# Equus caballus MLH3 (MutL homolog 3) [F6T592]

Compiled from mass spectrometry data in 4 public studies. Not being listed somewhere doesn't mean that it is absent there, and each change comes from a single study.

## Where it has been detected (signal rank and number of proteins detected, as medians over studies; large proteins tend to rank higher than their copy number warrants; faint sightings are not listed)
left atrium	no. 650 of 2800 (2 studies, 370 to 920)
left ventricle	no. 800 of 2700 (1 study)
superficial digital flexor tendon	no. 1200 of 4600 (1 study)
deep digital flexor tendon	no. 1200 of 3900 (1 study)
common digital extensor tendon	no. 1400 of 3800 (1 study)
right atrium	no. 1500 of 3000 (1 study)
articular cartilage	no. 1700 of 3000 (1 study)